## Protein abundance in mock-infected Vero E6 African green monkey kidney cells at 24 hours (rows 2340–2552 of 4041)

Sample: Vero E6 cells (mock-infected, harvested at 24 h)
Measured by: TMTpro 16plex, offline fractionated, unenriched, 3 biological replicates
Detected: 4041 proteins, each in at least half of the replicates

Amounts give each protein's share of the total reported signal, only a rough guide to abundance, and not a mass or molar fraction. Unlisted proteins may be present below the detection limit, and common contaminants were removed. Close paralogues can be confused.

CHD2 (Chromodomain helicase DNA binding protein 2): 98 ppm; PLPP3 (acidPPc domain-containing protein): 97 ppm; ZNF385A (Zinc finger protein 385A): 97 ppm; APBA3 (Amyloid beta precursor protein binding family A member 3): 97 ppm; NMRAL1 (NmrA like redox sensor 1): 97 ppm; PCK2 (Phosphoenolpyruvate carboxykinase 2, mitochondrial): 97 ppm; CTSA (Carboxypeptidase): 97 ppm; TIMM8A (Translocase of inner mitochondrial membrane 8A): 97 ppm; SLC38A10 (Solute carrier family 38 member 10): 97 ppm; DNAJC21 (DnaJ heat shock protein family (Hsp40) member C21): 97 ppm; HOOK1 (Hook microtubule tethering protein 1): 97 ppm.
GMPS (Guanine monophosphate synthase): 97 ppm; TBC1D1 (TBC1 domain family member 1): 97 ppm; TBC1D17 (TBC1 domain family member 17): 97 ppm; FBXL8 (F-box domain-containing protein): 97 ppm; CFAP298 (Cilia and flagella associated protein 298): 97 ppm; PPME1 (Protein phosphatase methylesterase 1): 97 ppm; TAF15 (TATA-box binding protein associated factor 15): 97 ppm; PARG (Poly(ADP-ribose) glycohydrolase): 97 ppm; KCTD9 (Potassium channel tetramerization domain containing 9): 97 ppm; WDR91 (WD repeat domain 91): 97 ppm; AP5Z1 (Adaptor related protein complex 5 subunit zeta 1): 96 ppm.
YAP1 (Yes associated protein 1): 96 ppm; WDR18 (WD repeat domain 18): 96 ppm; HLTF (Helicase like transcription factor): 96 ppm; A0A0D9RAA2 (Aldo_ket_red domain-containing protein): 96 ppm; CRK (CRK proto-oncogene, adaptor protein): 96 ppm; ESS2 (Ess-2 splicing factor homolog): 96 ppm; UTP18 (UTP18 small subunit processome component): 96 ppm; MFF (Mitochondrial fission factor): 96 ppm; TMF1 (TATA element modulatory factor 1): 96 ppm; SYT10 (Synaptotagmin 10): 96 ppm; DAPK3 (Death associated protein kinase 3): 96 ppm.
ARMC8 (Armadillo repeat containing 8): 96 ppm; TBC1D2 (TBC1 domain family member 2): 96 ppm; ARMC10 (Armadillo repeat containing 10): 96 ppm; CSE1L (Chromosome segregation 1 like): 96 ppm; A0A0D9R7W0 (Ig-like domain-containing protein): 95 ppm; RBM12B (RNA binding motif protein 12B): 95 ppm; UBE2Z (Ubiquitin conjugating enzyme E2 Z): 95 ppm; HAT1 (Histone acetyltransferase type B catalytic subunit): 95 ppm; FKBP8 (Peptidylprolyl isomerase): 95 ppm; SORBS1 (Sorbin and SH3 domain containing 1): 95 ppm; RABGAP1 (RAB GTPase activating protein 1): 95 ppm.
A0A0D9RGT8 (Proline rich coiled-coil 2C): 95 ppm; RABL6 (RAB, member RAS oncogene family like 6): 95 ppm; PHRF1 (PHD and ring finger domains 1): 94 ppm; TECR (Trans-2,3-enoyl-CoA reductase): 94 ppm; GALK1 (Galactokinase 1): 94 ppm; MRPL11 (Mitochondrial ribosomal protein L11): 94 ppm; MMUT (Methylmalonyl-CoA mutase): 94 ppm; NEDD1 (NEDD1 gamma-tubulin ring complex targeting factor): 94 ppm; ERLIN2 (ER lipid raft associated 2): 94 ppm; CUL2 (Cullin 2): 94 ppm; NT5C3B (5-nucleotidase): 94 ppm.
GPKOW (G-patch domain and KOW motifs): 94 ppm; UTP11 (U3 small nucleolar RNA-associated protein 11): 94 ppm; NRP1 (Neuropilin): 94 ppm; TSFM (Elongation factor Ts, mitochondrial): 94 ppm; CNPY4 (Canopy FGF signaling regulator 4): 93 ppm; PAPSS1 (3-phosphoadenosine 5-phosphosulfate synthase 1): 93 ppm, found in 2 of 3; MAN2C1 (Mannosidase alpha class 2C member 1): 93 ppm; A0A0D9QUP3 (Nudix hydrolase domain-containing protein): 93 ppm; IDH1 (Isocitrate dehydrogenase): 93 ppm; NOL7 (Nucleolar protein 7): 93 ppm; POSTN (Periostin): 93 ppm.
EIF2S2 (Eukaryotic translation initiation factor 2 subunit beta): 93 ppm; PMM2 (Phosphomannomutase): 93 ppm; CHMP6 (Charged multivesicular body protein 6): 93 ppm; MTCL3 (MTCL family member 3): 93 ppm; SCAF4 (SR-related CTD associated factor 4): 93 ppm; TMEM126A (Transmembrane protein 126A): 93 ppm; PIPOX (Pipecolic acid and sarcosine oxidase): 93 ppm; NOP58 (NOP58 ribonucleoprotein): 93 ppm; HABP4 (Hyaluronan binding protein 4): 93 ppm; GATAD2A (GATA-type domain-containing protein): 93 ppm; CMTR1 (Cap methyltransferase 1): 93 ppm.
HAUS6 (HAUS augmin like complex subunit 6): 93 ppm; SIN3A (SIN3 transcription regulator family member A): 93 ppm; A0A0D9RGD7 (Ribosomal protein L7 like 1): 93 ppm; NKIRAS2 (NFKB inhibitor interacting Ras like 2): 92 ppm; TRAPPC8 (Trafficking protein particle complex 8): 92 ppm; ZFPL1 (Zinc finger protein like 1): 92 ppm; ITPRID2 (ITPR interacting domain containing 2): 92 ppm; ATG3 (Autophagy-related protein 3): 92 ppm; SDF4 (Stromal cell derived factor 4): 92 ppm; UBR5 (Ubiquitin protein ligase E3 component n-recognin 5): 92 ppm; DNAJC1 (DnaJ heat shock protein family (Hsp40) member C1): 92 ppm.
PLCG1 (Phosphoinositide phospholipase C): 92 ppm; GABPB1 (GA binding protein transcription factor subunit beta 1): 92 ppm; ASH2L (ASH2 like, histone lysine methyltransferase complex subunit): 92 ppm; VAV2 (Vav guanine nucleotide exchange factor 2): 92 ppm; COMT (Catechol O-methyltransferase): 92 ppm; DOCK5 (Dedicator of cytokinesis 5): 91 ppm; APEX2 (DNA-(apurinic or apyrimidinic site) lyase): 91 ppm; RBM42 (RNA binding motif protein 42): 91 ppm; SLC7A5 (Solute carrier family 7 member 5): 91 ppm; MGA (MAX dimerization protein MGA): 91 ppm; FAM3A (Family with sequence similarity 3 member A): 91 ppm.
MACROD1 (Mono-ADP ribosylhydrolase 1): 91 ppm; LRRFIP2 (LRR binding FLII interacting protein 2): 91 ppm; MBNL1 (Muscleblind like splicing regulator 1): 91 ppm; AK3 (GTP:AMP phosphotransferase AK3, mitochondrial): 91 ppm; DECR2 (2,4-dienoyl-CoA reductase 2): 91 ppm; HPS5 (Hermansky-Pudlak syndrome 5 protein homolog): 91 ppm; SPDL1 (Protein Spindly): 91 ppm; BIRC6 (Baculoviral IAP repeat containing 6): 91 ppm; ZC3HAV1L (Zinc finger CCCH-type containing, antiviral 1 like): 91 ppm; NOL10 (Nucleolar protein 10): 90 ppm; TMED2 (Transmembrane p24 trafficking protein 2): 90 ppm.
NUFIP2 (Nuclear FMR1 interacting protein 2): 90 ppm; SMARCA2 (SWI/SNF related, matrix associated, actin dependent regulator of chromatin, subfamily a, member 2): 90 ppm; URGCP (Upregulator of cell proliferation): 90 ppm; PEA15 (Proliferation and apoptosis adaptor protein 15): 90 ppm; USP4 (Ubiquitin carboxyl-terminal hydrolase): 90 ppm; CPOX (Coproporphyrinogen oxidase): 90 ppm; PALLD (Palladin, cytoskeletal associated protein): 90 ppm; CAP1 (Adenylyl cyclase-associated protein): 90 ppm; ECH1 (Enoyl-CoA hydratase 1): 90 ppm; TXNL1 (Thioredoxin like 1): 90 ppm; PKD2 (Polycystin 2, transient receptor potential cation channel): 90 ppm.
CDCA7L (Cell division cycle associated 7 like): 90 ppm; NPRL3 (NPR3 like, GATOR1 complex subunit): 90 ppm; PRMT5 (Protein arginine N-methyltransferase 5): 90 ppm; RCCD1 (RCC1 domain containing 1): 90 ppm; PTRH1 (Peptidyl-tRNA hydrolase 1 homolog): 90 ppm; GIT1 (GIT ArfGAP 1): 89 ppm; TLCD3A (TLC domain containing 3A): 89 ppm; RPUSD3 (RNA pseudouridine synthase D3): 89 ppm; MBD3 (Methyl-CpG binding domain protein 3): 89 ppm; EP400 (E1A binding protein p400): 89 ppm; STRIP1 (Striatin interacting protein 1): 89 ppm.
PRRC1 (Proline rich coiled-coil 1): 89 ppm; A0A0D9SD89 (HMA domain-containing protein): 89 ppm; LAD1 (Ladinin-1): 89 ppm; SLC27A1 (Solute carrier family 27 member 1): 89 ppm; SIN3B (SIN3 transcription regulator family member B): 89 ppm; MRPL3 (Mitochondrial ribosomal protein L3): 88 ppm; SLAIN2 (SLAIN motif family member 2): 88 ppm; NUDT5 (Nudix hydrolase 5): 88 ppm; EDEM3 (alpha-1,2-Mannosidase): 88 ppm; HSF1 (Heat shock transcription factor 1): 88 ppm; PPP3CB (Serine/threonine-protein phosphatase): 88 ppm.
CAMK1D (Calcium/calmodulin dependent protein kinase ID): 88 ppm; ITSN2 (Intersectin 2): 88 ppm; RAP1GDS1 (Rap1 GTPase-GDP dissociation stimulator 1): 88 ppm; CNNM3 (Cyclin and CBS domain divalent metal cation transport mediator 3): 88 ppm; LRBA (LPS responsive beige-like anchor protein): 88 ppm; CTR9 (CTR9 homolog, Paf1/RNA polymerase II complex component): 88 ppm; SDC2 (Syndecan): 88 ppm; DIMT1 (rRNA adenine N(6)-methyltransferase): 88 ppm; MAP4K5 (Mitogen-activated protein kinase kinase kinase kinase 5): 88 ppm; STX10 (Syntaxin 10): 88 ppm; CD151 (Tetraspanin): 88 ppm.
ERP29 (Endoplasmic reticulum resident protein 29): 88 ppm; MAGT1 (Magnesium transporter 1): 88 ppm; SMNDC1 (Survival motor neuron domain containing 1): 87 ppm; ELOVL5 (Elongation of very long chain fatty acids protein 5): 87 ppm; PGRMC2 (Progesterone receptor membrane component 2): 87 ppm; TACC2 (Transforming acidic coiled-coil containing protein 2): 87 ppm; COQ8A (Coenzyme Q8A): 87 ppm; THYN1 (Thymocyte nuclear protein 1): 87 ppm; VPS37C (VPS37C subunit of ESCRT-I): 87 ppm; SAT2 (Spermidine/spermine N1-acetyltransferase family member 2): 87 ppm; MPI (Mannose-6-phosphate isomerase): 87 ppm.
LEMD2 (LEM domain containing 2): 87 ppm; DYNC1LI1 (Dynein light intermediate chain): 87 ppm; TUT4 (Terminal uridylyl transferase 4): 87 ppm; SBDS (SBDS ribosome maturation factor): 87 ppm; NF1 (Neurofibromin 1): 87 ppm; DUT (Deoxyuridine triphosphatase): 87 ppm; HSPA12A (Heat shock protein family A (Hsp70) member 12A): 87 ppm; TP53BP1 (Tumor protein p53 binding protein 1): 87 ppm; SPC25 (SPC25 component of NDC80 kinetochore complex): 87 ppm; BMI1 (RING-type domain-containing protein): 87 ppm; STXBP1 (Syntaxin binding protein 1): 87 ppm.
SZT2 (SZT2 subunit of KICSTOR complex): 87 ppm; AMDHD2 (N-acetylglucosamine-6-phosphate deacetylase): 87 ppm; SLC7A1 (Solute carrier family 7 member 1): 86 ppm; UBXN6 (UBX domain protein 6): 86 ppm; ALDH1B1 (Aldehyde dehydrogenase 1 family member B1): 86 ppm; GTSE1 (G2 and S-phase expressed 1): 86 ppm; C1orf35 (Chromosome 1 open reading frame 35): 86 ppm; CHCHD1 (Coiled-coil-helix-coiled-coil-helix domain containing 1): 86 ppm; ATP6V0D1 (V-type proton ATPase subunit): 86 ppm; TMEM102 (Transmembrane protein 102): 86 ppm; EML3 (EMAP like 3): 86 ppm.
SCLY (Selenocysteine lyase): 86 ppm; RBMX2 (RNA binding motif protein X-linked 2): 86 ppm; PIK3R2 (Phosphoinositide-3-kinase regulatory subunit 2): 86 ppm; PIGF (Phosphatidylinositol glycan anchor biosynthesis class F): 86 ppm; USP25 (Ubiquitin specific peptidase 25): 86 ppm; ADAM10 (ADAM metallopeptidase domain 10): 86 ppm; RO60 (Ro60, Y RNA binding protein): 86 ppm; CLPTM1 (CLPTM1 regulator of GABA type A receptor forward trafficking): 86 ppm; SIAE (Sialic acid acetylesterase): 86 ppm; AAMDC (Adipogenesis associated Mth938 domain containing): 86 ppm; CHMP3 (Charged multivesicular body protein 3): 86 ppm.
SFSWAP (Splicing factor SWAP): 86 ppm; RAB3B (RAB3B, member RAS oncogene family): 86 ppm; HEATR3 (HEAT repeat containing 3): 86 ppm; PSMD5 (Proteasome 26S subunit, non-ATPase 5): 86 ppm; UBE3A (Ubiquitin-protein ligase E3A): 86 ppm; LSM7 (LSM7 homolog, U6 small nuclear RNA and mRNA degradation associated): 86 ppm; ZNF207 (Zinc finger protein 207): 86 ppm; TACC3 (Transforming acidic coiled-coil containing protein 3): 86 ppm; NDUFA10 (NADH dehydrogenase [ubiquinone] 1 alpha subcomplex subunit 10, mitochondrial): 85 ppm; WIZ (WIZ zinc finger): 85 ppm; IMP4 (IMP U3 small nucleolar ribonucleoprotein 4): 85 ppm.
MRRF (Mitochondrial ribosome recycling factor): 85 ppm; GMPPA (GDP-mannose pyrophosphorylase A): 85 ppm; RTL8C (Retrotransposon Gag like 8C): 85 ppm; PLEKHA6 (Pleckstrin homology domain containing A6): 85 ppm.